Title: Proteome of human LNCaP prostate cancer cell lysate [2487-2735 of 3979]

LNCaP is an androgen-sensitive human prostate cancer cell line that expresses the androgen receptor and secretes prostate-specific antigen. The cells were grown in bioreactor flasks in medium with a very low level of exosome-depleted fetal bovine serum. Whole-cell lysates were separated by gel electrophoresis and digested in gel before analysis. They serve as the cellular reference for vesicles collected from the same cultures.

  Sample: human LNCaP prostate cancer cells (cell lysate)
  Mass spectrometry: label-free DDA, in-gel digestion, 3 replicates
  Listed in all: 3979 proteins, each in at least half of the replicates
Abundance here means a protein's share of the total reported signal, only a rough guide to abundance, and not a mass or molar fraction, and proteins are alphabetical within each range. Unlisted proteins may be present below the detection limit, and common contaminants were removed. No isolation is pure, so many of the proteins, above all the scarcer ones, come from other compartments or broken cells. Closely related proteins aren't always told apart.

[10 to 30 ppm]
gene_name,protein,annotated_in
ABI1,Abl interactor 1,cytoplasm and nucleus
ACAP2,"Arf-GAP with coiled-coil, ANK repeat and PH domain-containing protein 2",cell membrane and endosome membrane
ACSL4,Long-chain-fatty-acid--CoA ligase 4,mitochondrion and peroxisome
ACSM3,"Acyl-coenzyme A synthetase ACSM3, mitochondrial",mitochondrion
ADGRG6,Adhesion G-protein coupled receptor G6,cell membrane
AGR2,Anterior gradient protein 2 homolog,secreted and endoplasmic reticulum
AK6,Adenylate kinase isoenzyme 6,cytoplasm and nucleus
ANAPC1,Anaphase-promoting complex subunit 1,
ANP32E,Acidic leucine-rich nuclear phosphoprotein 32 family member E,cytoplasm and nucleus
AP1S1,AP-1 complex subunit sigma-1A,Golgi and cytoplasmic vesicle membrane
AP2S1,AP-2 complex subunit sigma,cell membrane and membrane
APPL2,DCC-interacting protein 13-beta,early endosome membrane and nucleus
ARAF,Serine/threonine-protein kinase A-Raf,
ARAP1,"Arf-GAP with Rho-GAP domain, ANK repeat and PH domain-containing protein 1",cytoplasm and Golgi
ARFGAP1,ADP-ribosylation factor GTPase-activating protein 1,cytoplasm and Golgi
ARFGAP3,ADP-ribosylation factor GTPase-activating protein 3,cytoplasm and Golgi
ARHGEF1,Rho guanine nucleotide exchange factor 1,cytoplasm and membrane
ASAP1,"Arf-GAP with SH3 domain, ANK repeat and PH domain-containing protein 1",cytoplasm and membrane
BCKDK,Branched-chain alpha-ketoacid dehydrogenase kinase,mitochondrion
BCS1L,Mitochondrial chaperone BCS1,mitochondrion
BMS1,Ribosome biogenesis protein BMS1 homolog,nucleus and nucleolus
C11orf68,UPF0696 protein C11orf68,
C17orf75,Protein Njmu-R1,Golgi and cytoplasmic vesicle
C1R,Complement C1r subcomponent,secreted and cell surface
CAMK2G,Calcium/calmodulin-dependent protein kinase type II subunit gamma,sarcoplasmic reticulum membrane
CARMIL1,F-actin-uncapping protein LRRC16A,cytoplasm and cytoskeleton
CAST,Calpastatin,
CCDC124,Coiled-coil domain-containing protein 124,cytoplasm and cytoskeleton
CCDC22,Coiled-coil domain-containing protein 22,endosome and cytoplasm
CCDC6,Coiled-coil domain-containing protein 6,cytoplasm and cytoskeleton
CCNK,Cyclin-K,nucleus
CD81,CD81 antigen,cell membrane and basolateral cell membrane
CDC123,Translation initiation factor eIF2 assembly protein,cytoplasm
CDK5,Cyclin-dependent kinase 5,cytoplasm and nucleus
CELSR2,Cadherin EGF LAG seven-pass G-type receptor 2,cell membrane
CEPT1,Choline/ethanolaminephosphotransferase 1,endoplasmic reticulum and nucleus
CHD2,Chromodomain-helicase-DNA-binding protein 2,nucleus
CHLSN,Protein cholesin,secreted
CHMP7,Charged multivesicular body protein 7,cytoplasm and nucleus
CLASP2,CLIP-associating protein 2,cytoplasm and cytoskeleton
CLN5,Bis(monoacylglycero)phosphate synthase CLN5,lysosome and membrane
CLU,Clusterin,secreted and cytoplasm
CMTR1,Cap-specific mRNA (nucleoside-2'-O-)-methyltransferase 1,nucleus
CNOT11,CCR4-NOT transcription complex subunit 11,cytoplasm and nucleus
CNOT9,CCR4-NOT transcription complex subunit 9,nucleus and cytoplasm
COBLL1,Cordon-bleu protein-like 1,
COG5,Conserved oligomeric Golgi complex subunit 5,cytoplasm and cytosol
COMMD3,COMM domain-containing protein 3,cytoplasm and nucleus
COPS7B,COP9 signalosome complex subunit 7b,cytoplasm and nucleus
CRNKL1,Crooked neck-like protein 1,nucleus
CROT,Peroxisomal carnitine O-octanoyltransferase,peroxisome
CRTAP,Cartilage-associated protein,secreted and extracellular space
CTHRC1,Collagen triple helix repeat-containing protein 1,secreted and extracellular space
CUX1,Homeobox protein cut-like 1,nucleus
CYRIB,CYFIP-related Rac1 interactor B,membrane and mitochondrion
CZIB,CXXC motif containing zinc binding protein,
DCK,Deoxycytidine kinase,nucleus
DCTN3,Dynactin subunit 3,cytoplasm and cytoskeleton
DCTPP1,dCTP pyrophosphatase 1,mitochondrion and nucleus
DDI2,Protein DDI1 homolog 2,cytoplasm and cytosol
DDT,D-dopachrome decarboxylase,cytoplasm
DDX28,Probable ATP-dependent RNA helicase DDX28,nucleus and mitochondrion
DHX37,Probable ATP-dependent RNA helicase DHX37,nucleus and nucleolus
DHX38,Pre-mRNA-splicing factor ATP-dependent RNA helicase PRP16,nucleus
DNAJC11,DnaJ homolog subfamily C member 11,mitochondrion
DNPH1,5-hydroxymethyl-dUMP N-hydrolase,cytoplasm and nucleus
DSC2,Desmocollin-2,cell membrane and cell junction
EBNA1BP2,Probable rRNA-processing protein EBP2,nucleus and nucleolus
EDF1,Endothelial differentiation-related factor 1,cytoplasm and nucleus
EFHD2,EF-hand domain-containing protein D2,membrane raft
EI24,Etoposide-induced protein 2.4 homolog,nucleus and cytoplasm
EIF1AY,"Eukaryotic translation initiation factor 1A, Y-chromosomal",cytoplasm
ELP3,Elongator complex protein 3,cytoplasm and nucleus
ERC1,ELKS/Rab6-interacting/CAST family member 1,cytoplasm and cytoskeleton
ETHE1,"Persulfide dioxygenase ETHE1, mitochondrial",cytoplasm and nucleus
EXOC2,Exocyst complex component 2,midbody and midbody ring
EXOC7,Exocyst complex component 7,cytoplasm and cytosol
FAAH,Fatty-acid amide hydrolase 1,endomembrane system and cytoplasm
FAM169A,Soluble lamin-associated protein of 75 kDa,nucleus
FAM98A,Protein FAM98A,
FERMT3,Fermitin family homolog 3,cell projection and podosome
FIP1L1,Pre-mRNA 3'-end-processing factor FIP1,nucleus
FKBP15,FK506-binding protein 15,cytoplasm and cell projection
FKBP9,Peptidyl-prolyl cis-trans isomerase FKBP9,endoplasmic reticulum
FN3KRP,Ketosamine-3-kinase,
FRYL,Protein furry homolog-like,
FUCA1,Tissue alpha-L-fucosidase,lysosome
FUT8,"Alpha-(1,6)-fucosyltransferase",Golgi
GALNT3,Polypeptide N-acetylgalactosaminyltransferase 3,Golgi
GATAD2B,Transcriptional repressor p66-beta,nucleus and chromosome
GCLC,Glutamate--cysteine ligase catalytic subunit,
GMFB,Glia maturation factor beta,
GNAI1,Guanine nucleotide-binding protein G(i) subunit alpha-1,nucleus and cytoplasm
GNB1,Guanine nucleotide-binding protein G(I)/G(S)/G(T) subunit beta-1,
GOLGA5,Golgin subfamily A member 5,Golgi
GOLPH3,Golgi phosphoprotein 3,Golgi and mitochondrion
GPX1,Glutathione peroxidase 1,cytoplasm and mitochondrion
GSN,Gelsolin,cytoplasm and cytoskeleton
GTF2E1,General transcription factor IIE subunit 1,nucleus
GTF2F2,General transcription factor IIF subunit 2,nucleus
GTF3C2,General transcription factor 3C polypeptide 2,nucleus
H1-0,Histone H1.0,nucleus and chromosome
HACL1,2-hydroxyacyl-CoA lyase 1,peroxisome
HARS2,"Histidine--tRNA ligase, mitochondrial",mitochondrion
HDAC2,Histone deacetylase 2,nucleus and cytoplasm
HGS,Hepatocyte growth factor-regulated tyrosine kinase substrate,cytoplasm and early endosome membrane
HINT2,Adenosine 5'-monophosphoramidase HINT2,mitochondrion
HMOX2,Heme oxygenase 2,microsome membrane and endoplasmic reticulum
HSPBP1,Hsp70-binding protein 1,
IDH3G,"Isocitrate dehydrogenase [NAD] subunit gamma, mitochondrial",mitochondrion
INTS2,Integrator complex subunit 2,nucleus and cytoplasm
ISG15,Ubiquitin-like protein ISG15,cytoplasm and secreted
ISYNA1,Inositol-3-phosphate synthase 1,cytoplasm
ITGA1,Integrin alpha-1,membrane
ITSN1,Intersectin-1,endomembrane system and synapse
KIDINS220,Kinase D-interacting substrate of 220 kDa,membrane and late endosome
KIF4A,Chromosome-associated kinesin KIF4A,nucleus and cytoplasm
KLC2,Kinesin light chain 2,cytoplasm and cytoskeleton
LAMB1,Laminin subunit beta-1,secreted and extracellular space
LEMD2,LEM domain-containing protein 2,nucleus and cytoplasm
LIG1,DNA ligase 1,nucleus
LMAN2L,VIP36-like protein,endoplasmic reticulum and Golgi
LRATD2,Protein LRATD2,
LSM14A,Protein LSM14 homolog A,cytoplasm and p-body
LUC7L,Putative RNA-binding protein Luc7-like 1,
M6PR,Cation-dependent mannose-6-phosphate receptor,lysosome
MAN1A2,"Mannosyl-oligosaccharide 1,2-alpha-mannosidase IB",Golgi
MARS2,"Methionine--tRNA ligase, mitochondrial",mitochondrion
MGST3,"Glutathione S-transferase 3, mitochondrial",mitochondrion
MINK1,Misshapen-like kinase 1,cytoplasm and postsynaptic density
MIX23,Protein MIX23,
MLYCD,"Malonyl-CoA decarboxylase, mitochondrial",cytoplasm and mitochondrion
MPG,DNA-3-methyladenine glycosylase,cytoplasm and mitochondrion
MRPL17,Large ribosomal subunit protein bL17m,mitochondrion
MRPL22,Large ribosomal subunit protein uL22m,mitochondrion
MRPL48,Large ribosomal subunit protein mL48,mitochondrion
MRPS15,Small ribosomal subunit protein uS15m,mitochondrion
MRPS30,Large ribosomal subunit protein mL65,mitochondrion
MSH2,DNA mismatch repair protein Msh2,nucleus and chromosome
MTM1,Myotubularin,cytoplasm and cell membrane
MVB12B,Multivesicular body subunit 12B,endosome and late endosome membrane
MYO18A,Unconventional myosin-XVIIIa,Golgi and cytoplasm
NAGK,N-acetyl-D-glucosamine kinase,
NDUFA12,NADH dehydrogenase [ubiquinone] 1 alpha subcomplex subunit 12,mitochondrion
NELFCD,Negative elongation factor C/D,nucleus
NFKB2,Nuclear factor NF-kappa-B p100 subunit,nucleus and cytoplasm
NHP2,H/ACA ribonucleoprotein complex subunit 2,nucleus and nucleolus
NOL9,Polynucleotide 5'-hydroxyl-kinase NOL9,nucleus and nucleolus
NTMT1,N-terminal Xaa-Pro-Lys N-methyltransferase 1,nucleus
NUCB2,Nucleobindin-2,Golgi and membrane
NUDT2,Bis(5'-nucleosyl)-tetraphosphatase [asymmetrical],
OAS3,2'-5'-oligoadenylate synthase 3,cytoplasm and nucleus
OCRL,Inositol polyphosphate 5-phosphatase OCRL,cytoplasmic vesicle and phagosome membrane
OSGEP,tRNA N6-adenosine threonylcarbamoyltransferase,cytoplasm and nucleus
PALS1,Protein PALS1,Golgi and cell membrane
PARN,Poly(A)-specific ribonuclease PARN,nucleus and cytoplasm
PCYT1A,Choline-phosphate cytidylyltransferase A,cytoplasm and cytosol
PDPR,"Pyruvate dehydrogenase phosphatase regulatory subunit, mitochondrial",mitochondrion
PEX11B,Peroxisomal membrane protein 11B,peroxisome
PGM2L1,"Glucose 1,6-bisphosphate synthase",cytoplasm and cytosol
PHF8,Histone lysine demethylase PHF8,nucleus and nucleolus
PIK3R4,Phosphoinositide 3-kinase regulatory subunit 4,late endosome and cytoplasmic vesicle
POLDIP3,Polymerase delta-interacting protein 3,nucleus and cytoplasm
POLR1B,DNA-directed RNA polymerase I subunit RPA2,nucleus and nucleolus
PPIE,Peptidyl-prolyl cis-trans isomerase E,nucleus
PPP1R8,Nuclear inhibitor of protein phosphatase 1,nucleus and cytoplasm
PPP5C,Serine/threonine-protein phosphatase 5,nucleus and cytoplasm
PRCP,Lysosomal Pro-X carboxypeptidase,lysosome
PRELID1,"PRELI domain-containing protein 1, mitochondrial",mitochondrion
PREPL,Prolyl endopeptidase-like,cytoplasm and cytosol
PRRC2B,Protein PRRC2B,
PSAP,Prosaposin,lysosome and secreted
PTK2,Focal adhesion kinase 1,cell junction and focal adhesion
PTPMT1,Phosphatidylglycerophosphatase and protein-tyrosine phosphatase 1,mitochondrion
PTPN1,Tyrosine-protein phosphatase non-receptor type 1,endoplasmic reticulum
PUM3,Pumilio homolog 3,nucleus and nucleolus
PURB,Transcriptional regulator protein Pur-beta,nucleus
PUS1,Pseudouridylate synthase 1 homolog,mitochondrion and nucleus
Q6ZSR9,Uncharacterized protein FLJ45252,
RAB23,Ras-related protein Rab-23,cell membrane and cytoplasm
RAB5A,Ras-related protein Rab-5A,cell membrane and early endosome membrane
RAD23A,UV excision repair protein RAD23 homolog A,nucleus
RANBP6,Ran-binding protein 6,cytoplasm and nucleus
RBM15B,Putative RNA-binding protein 15B,nucleus and nucleoplasm
RBM17,Splicing factor 45,nucleus
RBM28,RNA-binding protein 28,nucleus and nucleolus
REXO2,"Oligoribonuclease, mitochondrial",mitochondrion and cytoplasm
RNASEH2A,Ribonuclease H2 subunit A,nucleus
RPS15,Small ribosomal subunit protein uS19,cytoplasm
RRAS,Ras-related protein R-Ras,cell membrane
SARS2,"Serine--tRNA ligase, mitochondrial",mitochondrion
SCAF4,SR-related and CTD-associated factor 4,nucleus
SCLY,Selenocysteine lyase,cytoplasm and cytosol
SCO2,"Protein SCO2 homolog, mitochondrial",mitochondrion
SDC4,Syndecan-4,membrane and secreted
SEC11A,Signal peptidase complex catalytic subunit SEC11A,endoplasmic reticulum
SEC11C,Signal peptidase complex catalytic subunit SEC11C,endoplasmic reticulum
SEC62,Translocation protein SEC62,endoplasmic reticulum
SEL1L3,Protein sel-1 homolog 3,membrane
SFXN2,Sideroflexin-2,mitochondrion
SIRT2,NAD-dependent protein deacetylase sirtuin-2,nucleus and cytoplasm
SLC25A16,Solute carrier family 25 member 16,mitochondrion
SLC2A1,"Solute carrier family 2, facilitated glucose transporter member 1",cell membrane and melanosome
SLC38A2,Sodium-coupled neutral amino acid symporter 2,cell membrane
SLFN5,Schlafen family member 5,
SMARCD2,SWI/SNF-related matrix-associated actin-dependent regulator of chromatin subfamily D member 2,nucleus
SPCS2,Signal peptidase complex subunit 2,endoplasmic reticulum
SPG21,Maspardin,cytoplasm and cytosol
SRSF11,Serine/arginine-rich splicing factor 11,nucleus
STARD10,START domain-containing protein 10,cell projection and cilium
STBD1,Starch-binding domain-containing protein 1,preautophagosomal structure membrane and endoplasmic reticulum
STX4,Syntaxin-4,cell membrane and cell projection
SUGT1,Protein SGT1 homolog,cytoplasm and nucleus
SUMF2,Inactive C-alpha-formylglycine-generating enzyme 2,endoplasmic reticulum
TACC2,Transforming acidic coiled-coil-containing protein 2,cytoplasm and nucleus
TANC1,Protein TANC1,postsynaptic density
TATDN1,Deoxyribonuclease TATDN1,nucleus
TBC1D17,TBC1 domain family member 17,cytoplasmic vesicle and autophagosome
TES,Testin,cytoplasm and cell junction
THOC5,THO complex subunit 5,nucleus and cytoplasm
THYN1,Thymocyte nuclear protein 1,nucleus
TIMM23,Mitochondrial import inner membrane translocase subunit Tim23,mitochondrion
TMF1,TATA element modulatory factor,cytoplasm and nucleus
TMOD3,Tropomodulin-3,cytoplasm and cytoskeleton
TSKU,Tsukushi,secreted
TSPAN15,Tetraspanin-15,cell membrane and late endosome membrane
TTC1,Tetratricopeptide repeat protein 1,
TTC27,Tetratricopeptide repeat protein 27,
TTYH2,Protein tweety homolog 2,cell membrane
TUBB4A,Tubulin beta-4A chain,cytoplasm and cytoskeleton
TYMS,Thymidylate synthase,nucleus and cytoplasm
UACA,Uveal autoantigen with coiled-coil domains and ankyrin repeats,nucleus and cytoplasm
UBE2Q1,Ubiquitin-conjugating enzyme E2 Q1,nucleus and cell projection
UBE4B,Ubiquitin conjugation factor E4 B,cytoplasm and nucleus
UBLCP1,Ubiquitin-like domain-containing CTD phosphatase 1,nucleus
UBXN6,UBX domain-containing protein 6,cytoplasm and cytosol
USP13,Ubiquitin carboxyl-terminal hydrolase 13,cytoplasm
USP19,Ubiquitin carboxyl-terminal hydrolase 19,endoplasmic reticulum
UTP6,U3 small nucleolar RNA-associated protein 6 homolog,nucleus and nucleolus
VAMP7,Vesicle-associated membrane protein 7,cytoplasmic vesicle and secretory vesicle membrane
VLDLR,Very low-density lipoprotein receptor,cell membrane and membrane
VPS25,Vacuolar protein-sorting-associated protein 25,cytoplasm and endosome membrane
VPS45,Vacuolar protein sorting-associated protein 45,Golgi and endosome membrane
WARS2,"Tryptophan--tRNA ligase, mitochondrial",mitochondrion
XPO6,Exportin-6,nucleus and cytoplasm
ZBTB10,Zinc finger and BTB domain-containing protein 10,nucleus
ZC3H11A,Zinc finger CCCH domain-containing protein 11A,nucleus
ZMPSTE24,CAAX prenyl protease 1 homolog,endoplasmic reticulum and nucleus
ZNF326,DBIRD complex subunit ZNF326,nucleus